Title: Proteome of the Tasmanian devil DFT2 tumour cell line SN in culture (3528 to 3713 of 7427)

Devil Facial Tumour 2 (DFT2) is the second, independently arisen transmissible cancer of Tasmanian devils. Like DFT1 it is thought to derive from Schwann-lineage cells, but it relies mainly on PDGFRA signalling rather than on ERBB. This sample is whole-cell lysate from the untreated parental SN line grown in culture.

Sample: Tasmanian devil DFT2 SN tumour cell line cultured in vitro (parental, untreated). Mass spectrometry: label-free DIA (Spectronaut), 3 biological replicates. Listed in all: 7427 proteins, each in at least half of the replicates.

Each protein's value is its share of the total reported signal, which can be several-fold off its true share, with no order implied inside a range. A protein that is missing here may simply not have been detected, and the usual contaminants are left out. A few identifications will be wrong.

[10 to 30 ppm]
• Uncharacterized protein (A0A7N4NMH5)
• Clathrin/coatomer adaptor adaptin-like N-terminal domain-containing protein (A0A7N4P5L0)
• Glycogen [starch] synthase (A0A7N4PQ37)
• Centrosomal protein 250 (A0A7N4PTF7)
• Apoptosis antagonizing transcription factor (AATF)
• AB hydrolase-1 domain-containing protein (ABHD11)
• Acyl-CoA-binding domain-containing protein 6 (ACBD6)
• Shelterin complex subunit TPP1/Est3 domain-containing protein (ACD)
• Phospholipid/glycerol acyltransferase domain-containing protein (AGPAT3)
• non-specific serine/threonine protein kinase (AKT2)
• Dol-P-Man:Man(5)GlcNAc(2)-PP-Dol alpha-1,3-mannosyltransferase (ALG3)
• Ankyrin 2 (ANK2)
• Ankyrin repeat domain 17 (ANKRD17)
• AT-rich interaction domain 1B (ARID1B)
• GB1/RHD3-type G domain-containing protein (ATL1)
• Ubiquitin-like domain-containing protein (BAG1)
• BAG cochaperone 5 (BAG5)
• Synaptic plasticity regulator PANTS (C1H22orf39)
• cysteine--tRNA ligase (CARS2)
• Coiled-coil and C2 domain containing 1B (CC2D1B)
• Cyclin-H (CCNH)
• Cell division cycle 23 (CDC23)
• CDC42 effector protein 5 (CDC42EP5)
• tRNA-t(6)A37 methylthiotransferase (CDKAL1)
• Centrosomal protein 97 (CEP97)
• Cilia- and flagella-associated protein 418 (CFAP418)
• CLN8 transmembrane ER and ERGIC protein (CLN8)
• Conserved oligomeric Golgi complex subunit 5 (COG5)
• Collagen type XVIII alpha 1 chain (COL18A1)
• Cytochrome c oxidase assembly homolog COX15 (COX15)
• Cyclic AMP-responsive element-binding protein 5 (CREB5)
• Cytoplasmic tRNA 2-thiolation protein 1 (CTU1)
• Spliceosome-associated protein CWC15 homolog (CWC15)
• Cytohesin 2 (CYTH2)
• Doublecortin like kinase 1 (DCLK1)
• ATP-dependent RNA helicase (DDX10)
• RNA helicase (DDX20)
• ATP-dependent RNA helicase (DDX56)
• Desumoylating isopeptidase 1 (DESI1)
• Diaphanous related formin 2 (DIAPH2)
• DLC1 Rho GTPase activating protein (DLC1)
• DUF4536 domain-containing protein (DMAC1)
• Cilia and flagella associated protein 61 (DNAAF9)
• Dynein axonemal heavy chain 1 (DNAH1)
• Protein DPCD (DPCD)
• Enhancer of mRNA-decapping protein 3 (EDC3)
• Eukaryotic translation initiation factor 2D (EIF2D)
• Ectonucleotide pyrophosphatase/phosphodiesterase family member 5 (ENPP5)
• histone acetyltransferase (EP300)
• Exocyst complex component 8 (EXOC8)
• Fatty acid binding protein 5 (FABP5)
• Fumarylacetoacetate hydrolase domain containing 2A (FAHD2A)
• F-BAR domain only protein 2 (FCHO2)
• Flotillin (FLOT1)
• GATA zinc finger domain containing 2A (GATAD2A)
• Glycosyl hydrolase family 13 catalytic domain-containing protein (GBE1)
• Gem nuclear organelle associated protein 5 (GEMIN5)
• MD-2-related lipid-recognition domain-containing protein (GM2A)
• maleylacetoacetate isomerase (GSTZ1)
• Neurexin/syndecan/glycophorin C domain-containing protein (GYPC)
• Uncharacterized protein (HAUS3)
• HBS1-like protein (HBS1L)
• Host cell factor C2 (HCFC2)
• Histone chaperone domain-containing protein (HIRIP3)
• ITPR interacting domain containing 2 (ITPRID2)
• Intersectin 1 (ITSN1)
• JmjC domain-containing protein (JMJD6)
• Kinesin family member 15 (KIF15)
• Kinesin family member 1A (KIF1A)
• KIF-binding protein (KIFBP)
• Protein KRI1 homolog (KRI1)
• L3MBTL histone methyl-lysine binding protein 3 (L3MBTL3)
• La ribonucleoprotein 1B (LARP1B)
• Lactate dehydrogenase D (LDHD)
• LLGL scribble cell polarity complex component 1 (LLGL1)
• Lipase maturation factor (LMF1)
• Selenoprotein N (LOC100917936)
• CCDC144C-like coiled-coil domain-containing protein (LOC100920658)
• selenide, water dikinase (LOC100921663)
• Solute carrier family 25 member 10 (LOC100922058)
• Holocytochrome c-type synthase (LOC100924913)
• LRAT domain-containing protein (LOC100932477)
• Protein FAM50A (LOC100932742)
• LDL receptor related protein 5 (LRP5)
• Leucine-rich repeat and WD repeat-containing protein 1 (LRWD1)
• Protein LTV1 homolog (LTV1)
• Lumican (LUM)
• RING-type E3 ubiquitin transferase (MAEA)
• Protein kinase domain-containing protein (MAP3K4)
• Stress-activated protein kinase JNK (MAPK10)
• Stress-activated protein kinase JNK (MAPK8)
• Malonyl-CoA-acyl carrier protein transacylase (MCAT)
• Mediator complex subunit 12 (MED12)
• Mediator of RNA polymerase II transcription subunit 16 (MED16)
• Mediator of RNA polymerase II transcription subunit 25 (MED25)
• Mitochondrial fission factor (MFF)
• Mitochondrial calcium uptake 1 (MICU1)
• Metabolism of cobalamin associated B (MMAB)
• MOB kinase activator 2 (MOB2)
• Mannose-6-phosphate isomerase (MPI)
• Large ribosomal subunit protein mL42 (MRPL42)
• Large ribosomal subunit protein mL44 (MRPL44)
• Mitochondrial ribosomal protein S11 (MRPS11)
• Mitochondrial ribosomal protein S24 (MRPS24)
• DML1/Misato tubulin domain-containing protein (MSTO1)
• Myotubularin phosphatase domain-containing protein (MTMR9)
• Metaxin 2 (MTX2)
• Metaxin 3 (MTX3)
• N-alpha-acetyltransferase 35, NatC auxiliary subunit (NAA35)
• Nucleus accumbens associated 1 (NACC1)
• N-acetyl-alpha-glucosaminidase (NAGLU)
• Nibrin (NBN)
• Nuclear receptor binding protein 1 (NRBP1)
• Nuclear VCP like (NVL)
• Protein odr-4 homolog (ODR4)
• procollagen-proline 3-dioxygenase (P3H2)
• RNA polymerase II-associated factor 1 homolog (PAF1)
• PAK1 interacting protein 1 (PAK1IP1)
• PDZ binding kinase (PBK)
• Pericentriolar material 1 (PCM1)
• Programmed cell death protein 2 C-terminal domain-containing protein (PDCD2L)
• Peroxisomal ATPase PEX1 (PEX1)
• PHD finger protein 14 (PHF14)
• Phosphatidic acid phosphatase type 2/haloperoxidase domain-containing protein (PLPP2)
• PNKD metallo-beta-lactamase domain containing (PNKD)
• Partner of NOB1 homolog (PNO1)
• Phosphopantothenoylcysteine synthetase (PPCS)
• Protein phosphatase 1 regulatory subunit 18 (PPP1R18)
• Protein phosphatase 2 regulatory subunit B''alpha (PPP2R3A)
• Serine/threonine-protein kinase (PRKD3)
• Pseudouridine synthase 7 (PUS7)
• PWP1 homolog, endonuclein (PWP1)
• Queuine tRNA-ribosyltransferase catalytic subunit 1 (QTRT1)
• RAB12, member RAS oncogene family (RAB12)
• RAB GTPase activating protein 1 like (RABGAP1L)
• RAB guanine nucleotide exchange factor 1 (RABGEF1)
• RING-type E3 ubiquitin transferase (RAD18)
• ATP-dependent DNA helicase (RECQL)
• Required for excision 1-B domain containing (REX1BD)
• Ring finger protein 214 (RNF214)
• Roundabout guidance receptor 1 (ROBO1)
• RNA polymerase II associated protein 1 (RPAP1)
• Ribonuclease P/MRP subunit p25 like (RPP25L)
• Ribonuclease P/MRP subunit p30 (RPP30)
• Regulation of nuclear pre-mRNA domain containing 2 (RPRD2)
• Active regulator of SIRT1 (RPS19BP1)
• Scaffold attachment factor B2 (SAFB2)
• SR-related CTD associated factor 11 (SCAF11)
• Short chain dehydrogenase/reductase family 39U member 1 (SDR39U1)
• Sidoreflexin (SFXN2)
• Sirtuin 6 (SIRT6)
• Solute carrier family 12 member 2 (SLC12A2)
• Solute carrier family 12 member 9 (SLC12A9)
• SWI/SNF related, matrix associated, actin dependent regulator of chromatin, subfamily d, member 2 (SMARCD2)
• SWI/SNF related, matrix associated, actin dependent regulator of chromatin, subfamily d, member 3 (SMARCD3)
• sphingomyelin phosphodiesterase (SMPD2)
• Spermine synthase (SMS)
• Calponin-homology (CH) domain-containing protein (SPECC1)
• Snf2 related CREBBP activator protein (SRCAP)
• Serine/threonine kinase 26 (STK26)
• Steroid sulfatase (STS)
• TBC1 domain family member 5 (TBC1D5)
• Thymine DNA glycosylase (TDG)
• Telomeric repeat-binding factor 2-interacting protein 1 (TERF2IP)
• Mitochondrial import inner membrane translocase subunit TIM17 (TIMM17A)
• Mitochondrial import inner membrane translocase subunit (TIMM8B)
• BOS complex subunit TMEM147 (TMEM147)
• Transmembrane protein 223 (TMEM223)
• dolichyl-phosphate-mannose--protein mannosyltransferase (TMTC3)
• TNF alpha induced protein 8 like 3 (TNFAIP8L3)
• Trafficking protein particle complex subunit 5 (TRAPPC5)
• Uncharacterized protein (TRIO)
• tRNA (guanine(10)-N2)-methyltransferase homolog (TRMT11)
• Tetratricopeptide repeat domain 9 (TTC9)
• UBC core domain-containing protein (UBE2C)
• HECT-type E3 ubiquitin transferase (UBE3C)
• Unc-119 lipid binding chaperone B (UNC119B)
• ubiquitinyl hydrolase 1 (USP24)
• Spermatogenesis-defective protein 39 homolog (VIPAS39)
• Vacuolar protein sorting-associated protein 53 homolog (VPS53)
• WD repeat domain, phosphoinositide interacting 2 (WIPI2)
• Exportin 4 (XPO4)
• YTH domain-containing family protein (YTHDC1)
• Palmitoyltransferase (ZDHHC17)
• Zinc finger MYND-type containing 8 (ZMYND8)
• C2H2-type domain-containing protein (ZNF48)